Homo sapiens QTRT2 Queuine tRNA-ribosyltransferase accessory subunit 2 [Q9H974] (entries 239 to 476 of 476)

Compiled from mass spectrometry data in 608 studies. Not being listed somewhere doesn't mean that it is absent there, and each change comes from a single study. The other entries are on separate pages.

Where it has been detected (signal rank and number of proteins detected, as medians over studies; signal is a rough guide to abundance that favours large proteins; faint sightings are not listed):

HUVEC: rank 3800 of 7500 (4 studies, 3100 to 4300)
OVCAR-8 cells: rank 3500 of 6300 (2 studies, 3400 to 3500)
telencephalic organoids: rank 3300 of 5900 (1 study)
MUTZ-3 cells: rank 2800 of 4200 (1 study)
retinal pigment epithelium: rank 3700 of 7100 (1 study)
SKM-1 cells: rank 3400 of 6000 (1 study)
prostate cancer cells: rank 4000 of 8400 (2 studies, 3600 to 4400)
T-ALL cells: rank 3800 of 7500 (1 study)
kidney tubular epithelial cells: rank 4200 of 9200 (1 study)
skin-derived mast cells: rank 2800 of 4100 (1 study)
HL-60 cells: rank 3300 of 5700 (3 studies, 3000 to 3700)
iPSC-derived microglia: rank 3600 of 6700 (2 studies, 3300 to 3900)
osteosarcoma cells: rank 3700 of 7100 (1 study)
iPSC-derived retinal pigment epithelium: rank 3800 of 7600 (1 study)
RPMI-8226 cells: rank 3500 of 6200 (2 studies, 3200 to 3800)
UT-7 cells: rank 3400 of 5900 (1 study)
ovarian tumor: rank 3800 of 7300 (3 studies, 3600 to 4100)
HEK293A cells: rank 3000 of 4400 (1 study)
differentiated neural progenitor cells: rank 3400 of 5900 (1 study)
TEX cells: rank 3700 of 6800 (1 study)
placenta barrier model: rank 3800 of 7000 (1 study)
WM239A cells: rank 3800 of 7200 (1 study)
skin tumor: rank 3600 of 6500 (1 study)
GP2d cells: rank 3600 of 6200 (1 study)
colorectal tumor: rank 4100 of 8000 (2 studies, 3400 to 4700)
CD4+ CAR-T cells: rank 3200 of 5100 (1 study)
kidney endothelial cells: rank 4200 of 8500 (1 study)
HEK293T cells (Homo sapiens with Severe acute respiratory syndrome coronavirus 2): rank 3300 of 5200 (1 study)
NIH:OVCAR-3 cells: rank 3200 of 4900 (1 study)
cardiac endothelial cells: rank 4200 of 8400 (1 study)
pancreatic stroma: rank 3300 of 5300 (1 study)
melanoma: rank 3900 of 7400 (2 studies, 3100 to 4800)
SD-1 cells: rank 3500 of 5700 (1 study)
pancreatic islets: rank 3500 of 5800 (2 studies, 2600 to 4400)
SIG-M5 cells: rank 3500 of 5800 (1 study)
Caco-2 cells (Homo sapiens with Severe acute respiratory syndrome coronavirus 2): rank 3600 of 6100 (2 studies, 3100 to 4200)
dermal microvascular endothelial cells: rank 3800 of 6700 (2 studies, 3200 to 4300)
MCF7 and T47D cells: rank 4000 of 7400 (1 study)
dermal fibroblasts: rank 4000 of 7500 (2 studies, 2700 to 5300)
DKFZ-BT40 cells: rank 3500 of 5600 (1 study)
kidney tubulointerstitium: rank 3800 of 6800 (1 study)
Calu-3 cells (Homo sapiens with Severe acute respiratory syndrome coronavirus 2): rank 4000 of 7400 (3 studies, 4000 to 4400)
Calu-3 cells: rank 4000 of 7400 (2 studies)
medulloblastoma: rank 4100 of 7700 (2 studies, 2900 to 5300)
umbilical vein endothelial cells: rank 3700 of 6200 (2 studies, 3600 to 3700)
KM12L4a cells: rank 3500 of 5600 (1 study)
liver: rank 3300 of 5000 (4 studies, 2400 to 4600)
kidney cortex: rank 3700 of 6200 (1 study)
A2780 cells: rank 4100 of 7600 (2 studies, 4000 to 4100)
MOLM-13 cells: rank 3600 of 5800 (3 studies, 970 to 3800)
OCI-AML2 cells: rank 3700 of 6100 (1 study)
cultured cancer cells: rank 4300 of 8300 (1 study)
cultured breast cell line: rank 3900 of 6900 (1 study)
HLE-B3 cells: rank 3200 of 4600 (1 study)
MDA-MB-231-LM2 cells: rank 3500 of 5600 (1 study)
synovial membrane: rank 4000 of 7000 (1 study)
liver endothelial cells: rank 4400 of 8400 (1 study)
OVSAHO cells: rank 3300 of 5000 (1 study)
iPSC-derived endothelial cells: rank 3900 of 6700 (1 study)
HCT-15 cells: rank 3500 of 5400 (1 study)
cervical squamous cell carcinoma cells: rank 3800 of 6300 (1 study)
HMC3 cells: rank 4300 of 8100 (2 studies, 4000 to 4500)
HFFF-TERT fibroblasts (Homo sapiens with Human betaherpesvirus 5): rank 4000 of 7000 (2 studies)
iPSC-derived macrophages: rank 4600 of 9100 (1 study)
liver metastasis: rank 4000 of 7000 (1 study)
iPSC-derived cardiac cells: rank 4000 of 6800 (1 study)
IGROV1 cells: rank 3500 of 5200 (1 study)
exocrine pancreas: rank 3900 of 6700 (1 study)
exocrine pancreas parenchyma: rank 3700 of 5900 (1 study)
SH-SY5Y cells: rank 4200 of 7500 (9 studies, middle half 3700 to 4400)
ES-2 cells: rank 3300 of 4800 (1 study)
HPAC cells: rank 3800 of 6100 (1 study)
T47D cells: rank 3700 of 5700 (4 studies, 3100 to 4700)
THP-1 cells (Homo sapiens with Semliki Forest virus): rank 3400 of 4900 (1 study)
blood outgrowth endothelial cells: rank 4400 of 8300 (1 study)
cancer cell lines: rank 4100 of 6900 (2 studies, 3700 to 4500)
Hep3B2.1-7 cells: rank 4000 of 6600 (1 study)
CD4+ T cells: rank 4300 of 7700 (2 studies, 4100 to 4600)
bronchial epithelial cells (Homo sapiens with Severe acute respiratory syndrome-related coronavirus): rank 3600 of 5400 (1 study)
Mono-Mac-6 cells: rank 3800 of 6000 (1 study)
PNT1A cells: rank 3600 of 5300 (1 study)
Merkel cell carcinoma xenograft tumor (Homo sapiens with Mus musculus): rank 5100 of 11000 (1 study)
AC16 cells: rank 4000 of 6500 (2 studies)
blastocyst: rank 3800 of 5800 (1 study)
fibroblasts (Homo sapiens with Human betaherpesvirus 5): rank 4100 of 6900 (1 study)
HFFF2 cells (Homo sapiens with Human betaherpesvirus 5): rank 4100 of 6800 (1 study)
MEG-01 cells: rank 4300 of 7300 (2 studies, 4200 to 4300)
SNU-423 cells: rank 4100 of 6600 (1 study)
AMO-1 cells: rank 3600 of 5300 (1 study)
SK-N-BE(2) cells: rank 4100 of 6600 (2 studies, 3300 to 4800)
A549-hACE2 cells (Homo sapiens with Severe acute respiratory syndrome coronavirus 2): rank 4100 of 6700 (1 study)
iPSC-derived astrocytes: rank 4200 of 6900 (2 studies, 3700 to 4800)
2-cell embryo: rank 4000 of 6100 (1 study)
CD8+ CAR-T cells: rank 4100 of 6400 (1 study)
SET-2 cells: rank 3900 of 5900 (1 study)
HFFF-TERT fibroblasts: rank 4200 of 6900 (2 studies, 3700 to 4800)
luminal progenitor cells: rank 3900 of 5800 (1 study)
A549-hACE2 cells: rank 4200 of 6700 (1 study)
HMy2.C1R cells: rank 4500 of 7700 (1 study)
glioma stem cells: rank 4700 of 8500 (2 studies, 4600 to 4900)
K029A cells: rank 4200 of 6600 (1 study)
EGI-1 cells: rank 3900 of 5800 (1 study)
lung: rank 4900 of 8800 (3 studies, 3200 to 5800)
HFFF-TERT fibroblasts (Homo sapiens with Vaccinia virus): rank 4400 of 6900 (2 studies, 3900 to 4800)
hTERT RPE-1 cells: rank 4600 of 7800 (2 studies, 4000 to 5200)
colon goblet cells: rank 4300 of 6800 (1 study)
articular chondrocytes: rank 4500 of 7200 (1 study)
HaCaT cells (Homo sapiens with Human alphaherpesvirus 1): rank 4000 of 5800 (1 study)
A-498 cells: rank 4600 of 7400 (1 study)
cancer-associated fibroblasts: rank 4300 of 6700 (2 studies, 4300 to 4400)
iPSC-derived midbrain dopaminergic neurons: rank 4400 of 6800 (2 studies)
mesangial cells: rank 4400 of 6800 (1 study)
BJ-5ta cells: rank 4300 of 6400 (1 study)
pancreas: rank 4300 of 6200 (1 study)
cortical organoids: rank 4200 of 6100 (1 study)
VL-17A cells: rank 4200 of 6100 (1 study)
breast: rank 4400 of 6600 (2 studies, 3700 to 5100)
MOLT-4 cells: rank 4200 of 6100 (1 study)
ovarian clear cell carcinoma cells: rank 4300 of 6100 (1 study)
intestinal organoid monolayers (Homo sapiens with microbial community): rank 4400 of 6300 (1 study)
MFM223 and MDA-MB-231 cells: rank 4600 of 6900 (1 study)
KBM-7 cells: rank 4800 of 7500 (1 study)
foreskin fibroblasts: rank 4700 of 7200 (1 study)
osteoblasts: rank 4600 of 7100 (1 study)
hESC-derived organoids: rank 4700 of 7200 (1 study)
H460 cells: rank 4500 of 6500 (1 study)
TT cells: rank 5000 of 8100 (1 study)
TIG-3 cells: rank 4600 of 6700 (1 study)
ARPE-19 cells: rank 5200 of 8300 (1 study)
1BR3-hTERT cells: rank 4900 of 7400 (1 study)
MAST109 cells: rank 5400 of 8700 (1 study)
Mast97 cells: rank 5400 of 8700 (1 study)
fibroblasts: rank 4900 of 7200 (2 studies, 4700 to 5100)
KCNR cells: rank 5400 of 8700 (1 study)
colon organoids: rank 5000 of 7500 (1 study)
medulloblastoma tumor: rank 5400 of 8300 (1 study)
LM2 cells: rank 5100 of 7400 (1 study)
cholangiocytes: rank 5200 of 7500 (1 study)
iPSC-derived dopaminergic neurons: rank 5700 of 8800 (1 study)
head and neck squamous cell carcinoma tumor: rank 6000 of 9200 (1 study)

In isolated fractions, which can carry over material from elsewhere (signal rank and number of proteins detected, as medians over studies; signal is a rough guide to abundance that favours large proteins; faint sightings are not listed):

HEK293 cells, mitochondria: rank 620 of 2500 (2 studies, 420 to 810)
HEK293T cells, mitochondria: rank 810 of 2800 (1 study)
MDA-MB-231 cells, membranes: rank 1200 of 4300 (1 study)

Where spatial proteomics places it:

cytosol: U2OS cells, A549 cells
mitochondrial matrix: HEK293 cells
mitochondrion: HEK293 cells

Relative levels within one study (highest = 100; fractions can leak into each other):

biliary tract cancer cell lines 100, soft tissue cancer cell lines 60, thyroid cancer cells 56, large intestine cancer cell lines 55, down to central nervous system cancer cell lines 37
embryoid bodies 100, induced pluripotent stem cells 99, foreskin fibroblasts 45
embryonic stem cells 100, embryoid bodies 90, foreskin fibroblasts 54
KG-1 cells 100, U-937 cells 90, NB4 cells 85, PLB-985 cells 84, down to MM1 cells 36
A375 cells 100, SK-MEL-3 cells 74, SH-4 cells 73, RPMI-7951 cells 59, down to SK-MEL-1 cells 35
KYSE-270 cells 100, COR-L24 cells 69, SU.86.86 cells 59, TT cells 28
HepG2 cells 100, Hep3B cells 91, Huh7 cells 89, PH5CH hepatocytes 81, down to SNU-387 cells 19
SK-MEL-147 cells 100, A431 cells 96, Jurkat cells 83, NCI-H1975 cells 82, down to NCI-H2030 cells 41
Panc 10.05 cells 100, MIA PaCa-2 cells 54, PANC-1 cells 52, HPAC cells 41, down to SW1990 cells 12
HepG2 cells 100, Hep3B cells 91, Huh7 cells 89, PH5CH cells 81, down to SNU-387 cells 19
fractions of neural stem cells: cytosol 100, whole 75, nucleus 24

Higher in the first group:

EBV infection (2 days) vs uninfected [primary B cells isolated from human peripheral blood and cultured]: 1.5x (n=3)
EBV infection (4 days) vs uninfected [primary B cells isolated from human peripheral blood and cultured]: 1.7x (n=3)
MG132 vs DMSO in complete medium [human HEK293T cells]: 1.6x (n=4)
MG132 vs DMSO in cysteine-free medium [human HEK293T cells]: 2.5x (n=4)
dengue virus 2 infection vs mock, in empty-vector control cells [human Huh7.5 hepatoma cells transduced with lentivirus]: 1.5x (n=5)
iPSC 201B7 vs parental dermal fibroblasts [human induced pluripotent stem cells 201B7 vs human dermal fibroblasts HDF1388 in culture]: 3.2x (n=3)
JC polyomavirus infection (day 21) vs mock infection [small extracellular vesicles from the supernatant of human iPSC-derived astrocytes]: 1.7x (n=4)
JC polyomavirus infection (day 28) vs mock infection [small extracellular vesicles from the supernatant of human iPSC-derived astrocytes]: 1.7x (n=4)
hepatocellular carcinoma tumor vs adjacent non-tumor tissue [liver tissue from patients with hepatocellular carcinoma]: 2.1x (n=124)
lung tumor vs normal tumor-adjacent tissue [lung tissue of non-small cell lung cancer patients]: 1.5x (n=25)
PC3 prostate cancer cells vs benign RWPE-1 cells, both in MEM [human PC3 prostate cancer cells vs human RWPE-1 benign prostate epithelial cells]: 1.6x (n=3)
signet ring carcinoma cells vs non-cancerous epithelial cells [laser-microdissected cells from formalin-fixed prostate tissue of a patient with signet ring cell carcinoma]: 1.8x (n=3)
chronic vs acute stimulation at day 6 [in vitro stimulated primary human T cells]: 1.7x (n=3)

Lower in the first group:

6 Gy irradiation (48 h) vs untreated, in PBRM1 knockout cells [human 1BR3-hTERT immortalized fibroblasts]: 1.5x (n=2)
24 h after induction vs uninduced, both DMSO vehicle [chromatin fraction of human BLaER1 cells]: 1.6x (n=3)
1% O2 vs 20% O2 for 7 days [primary human coronary artery endothelial cells cultured for 7 days]: 1.7x (n=5)
cortical organoids (IDMA medium) vs undifferentiated iPSCs [10-week cortical organoids differentiated from human induced pluripotent stem cells vs human induced pluripotent stem cells (UCLiOO017-A-1 line)]: 4.3x (n=3)
cortical organoids (BrainPhys medium) vs undifferentiated iPSCs [10-week cortical organoids differentiated from human induced pluripotent stem cells vs human induced pluripotent stem cells (UCLiOO017-A-1 line)]: 3.4x (n=3)
40 µM berberine vs DMSO control [human HCT116 colon cancer cells]: quantified only in control (n=3, technical repeats)
indisulam (24 h) vs DMSO [human HCT116 cells]: 1.5x (n=6)
CSC-enriched spheroids in serum-free 3D culture vs adherent parental cells in serum-containing medium [human HCT116 colorectal cancer cells]: 2.2x (n=3)
MRPS27 knockout vs wild type [human HEK293 cells]: 1.5x (n=4)
chronic heat stress 39 °C for 4 days vs 37 °C, wild type [human HEK293T cells]: 1.8x (n=3)
chronic heat stress 39 °C for 4 days vs 37 °C, Hsp90α knockout [human HEK293T cells]: 1.7x (n=3)
chronic heat stress 39 °C for 4 days vs 37 °C, Hsp90β knockout [human HEK293T cells]: 1.6x (n=3)
day 1 vs day 0 of neuronal differentiation [H9 human embryonic stem cells differentiating into induced neurons by NGN2 induction]: 1.4x (n=2)
day 2 vs day 0 of neuronal differentiation [H9 human embryonic stem cells differentiating into induced neurons by NGN2 induction]: 1.8x (n=2)
day 4 vs day 0 of neuronal differentiation [H9 human embryonic stem cells differentiating into induced neurons by NGN2 induction]: 2x (n=2)
day 6 vs day 0 of neuronal differentiation [H9 human embryonic stem cells differentiating into induced neurons by NGN2 induction]: 1.7x (n=2); this study has 3 more such comparisons
9 days of differentiation vs undifferentiated iPSCs [human iPSC-derived NGN2-induced glial-free excitatory neurons (igNeurons) differentiated from iPSCs]: 1.8x (n=3)
day 40 neurons vs undifferentiated iPSCs [human iPSC-derived NGN2-induced glial-free excitatory neurons (igNeurons) differentiated from iPSCs]: 2.6x (n=3)
day 7 of neuronal induction vs undifferentiated iPSCs [human iPSC-derived cells carrying doxycycline-inducible NGN2, cultured feeder-free]: 1.8x (n=3)
day 14 of neuronal induction vs undifferentiated iPSCs [human iPSC-derived cells carrying doxycycline-inducible NGN2, cultured feeder-free]: 1.6x (n=3)
day 60 vs day 5 of maturation, cTnC D65A mutant [human iPSC-derived cardiomyocytes]: 4.8x (n=3)
day 17 of differentiation vs day 0 [human induced pluripotent stem cells differentiated into keratinocytes in culture]: 2x (n=5)
day 3 of neuronal differentiation vs undifferentiated iPSCs [human KOLF2.1J iPSCs differentiated into neurons in culture]: 1.6x (n=5)
day 7 of neuronal differentiation vs undifferentiated iPSCs [human KOLF2.1J iPSCs differentiated into neurons in culture]: 2.8x (n=5)
day 10 of neuronal differentiation vs undifferentiated iPSCs [human KOLF2.1J iPSCs differentiated into neurons in culture]: 3.1x (n=5)
day 14 of neuronal differentiation vs undifferentiated iPSCs [human KOLF2.1J iPSCs differentiated into neurons in culture]: 3.7x (n=5); this study has 2 more such comparisons
day 4 of differentiation vs day 0 iPSCs [human Ff-I01 iPSCs differentiated into hepatocyte-like cells in 2D culture]: 1.9x (n=2)
day 7 of differentiation vs day 0 iPSCs [human Ff-I01 iPSCs differentiated into hepatocyte-like cells in 2D culture]: 2.9x (n=3)
day 9 of differentiation vs day 0 iPSCs [human Ff-I01 iPSCs differentiated into hepatocyte-like cells in 2D culture]: 3.3x (n=3)
day 11 of differentiation vs day 0 iPSCs [human Ff-I01 iPSCs differentiated into hepatocyte-like cells in 2D culture]: 3.6x (n=3); this study has 3 more such comparisons
apical-out suspension culture vs Matrigel culture, both in differentiation medium for 6 days [human jejunal enteroids derived from adult stem cells]: 5.3x (n=4)
PMA vs untreated, in SNORD91A-inactivated cells [human K562 cells with SNORD91A gene inactivated]: quantified only in SNORD91A KO untreated (n=4)
day 15 of differentiation vs day 0, wild type [human LUHMES cells differentiated towards neurons in culture]: 2x (n=3)
palbociclib (7 days) vs DMSO, in serum-containing medium [human MDA-MB-231 breast cancer cells]: 1.7x (n=2)
palbociclib (7 days) vs DMSO, serum-free medium for the last 24 h [human MDA-MB-231 breast cancer cells]: 1.6x (n=3)
PMA (96 h) vs untreated [human MO3.13 oligodendroglial cell line]: 2x (n=3)
PMA vs untreated [human MO3.13 oligodendroglial cell line]: 2.5x (n=3)
day 3 vs day 0 of neuronal induction, 2D culture [human ReNcell neural stem cells differentiated into neurons]: 1.8x (n=2)
day 8 vs day 0 of neuronal induction, 2D culture [human ReNcell neural stem cells differentiated into neurons]: 1.6x (n=2)
day 18 vs day 0 of neuronal induction, 2D culture [human ReNcell neural stem cells differentiated into neurons]: 1.4x (n=2)
day 3 vs day 0 of neuronal induction, 3D culture [human ReNcell neural stem cells differentiated into neurons]: 1.3x (n=2); this study has 2 more such comparisons
retinoic acid (7 days) vs vehicle [human SH-SY5Y neuroblastoma cells]: quantified only in vehicle 7 d (n=3)
FT671 vs DMSO, undifferentiated [human SH-SY5Y neuroblastoma cells]: 2.1x (n=3)
retinoic acid then retinoic acid plus TPA in 10% FBS for 6 days vs undifferentiated [human SH-SY5Y neuroblastoma cells]: 1.7x (n=3)
500 nM decitabine vs untreated [human SKOV3-IP1 ovarian cancer cells]: 8.7x (n=3)
FB23-2 (8 µM, 24 h) vs DMSO [patient-derived SU-DIPGXIII diffuse midline glioma cells]: 1.7x (n=3)
oxaliplatin vs untreated, both with OGT knockdown [human SW620 colorectal cancer cells]: 7.2x (n=3)
2% DMSO vs N2B27 medium without DMSO [human naive pluripotent stem cells differentiated in 2D culture toward trophectoderm]: 1.8x
TBXT-inhibiting DARPin D4 vs control DARPin E3_5, both with non-targeting sgRNA [human UM-Chor1 chordoma cells expressing Cas9]: 1.9x (n=3)
aging vs control [human WI-38 fibroblast cells]: 2.1x

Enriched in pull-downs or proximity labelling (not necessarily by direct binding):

SH-SZT2 pull-down (starved) vs SH-GFP pull-down [anti-Strep pull-downs from human HEK293 Flp-In T-REx cells inducibly expressing SH-tagged bait]: quantified only in SZT2 starved (n=6)
E326K GCase pull-down vs empty vector control [anti-FLAG pull-downs from human Flp-In T-REx HEK293 cells inducibly expressing V5-FLAG-tagged GCase or empty vector]: 5.2x (n=2)
L444P GCase pull-down vs empty vector control [anti-FLAG pull-downs from human Flp-In T-REx HEK293 cells inducibly expressing V5-FLAG-tagged GCase or empty vector]: 5.1x (n=2)
RAB5C-SAMM50 split-TurboID vs SAMM50 C-terminal half alone, steady state [streptavidin pull-downs of biotinylated proteins from human HEK293 cells expressing split-TurboID constructs]: quantified only in RAB5C-SAMM50 split (n=3)
K57A-Rlig1 pull-down vs bead control, unstressed cells [pull-downs with recombinant K57A-Rlig1 from lysates of human HEK293 Rlig1-knockout cells vs pull-downs with beads alone from lysates of human HEK293 Rlig1-knockout cells]: 7.5x (n=3)
K57A-Rlig1 pull-down vs bead control, menadione-treated cells [pull-downs with recombinant K57A-Rlig1 from lysates of human HEK293 Rlig1-knockout cells vs pull-downs with beads alone from lysates of human HEK293 Rlig1-knockout cells]: 3.4x (n=3)
Af1521 beads vs empty beads, with macrodomain 1 mutant PARP14 expressed [Af1521 macrodomain pull-downs from human HEK293T cells expressing YFP-PARP14 vs empty control-bead pull-downs from human HEK293T cells expressing YFP-PARP14]: 2.1x (n=5, technical repeats)
EV RNA-tagged pull-down vs control, 3 h co-incubation [RNA-binding protein pull-downs from human Jurkat T cells co-incubated with EVs from RBE cells]: quantified only in EV RNA 3 h (n=3)
TurboID-MAFG proximity labeling vs TurboID-NLS control [streptavidin pull-downs of biotinylated proteins from human WM164 melanoma cells expressing TurboID]: 2.2x (n=3)

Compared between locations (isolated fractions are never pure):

nucleus vs cytosol, resting cells [Homo sapiens CD4+ T cells]: 2.7x lower (n=3)
membrane/organelle fraction vs cytosol, resting cells [Homo sapiens CD4+ T cells]: 1.5x lower (n=3)
fibroblasts vs iPSCs [Homo sapiens]: 2.2x lower (n=3)
foreskin fibroblasts vs H9 embryonic stem cells [Homo sapiens]: 1.9x lower (n=3)
nuclear fraction vs cytoplasmic fraction [Homo sapiens HEK293F cells]: 3.2x lower (n=4)
microsomes vs cell lysate [human HEK293T cells expressing cleavable epitope-tagged REEP5]: 1.6x lower (n=3)
HT-29 cells vs iPSCs [Homo sapiens]: 1.3x higher (n=3)
nucleus vs whole cell input [human neural stem cells]: 2.8x lower (n=4)
nucleus vs cytosol [human neural stem cells]: 3.8x lower (n=4)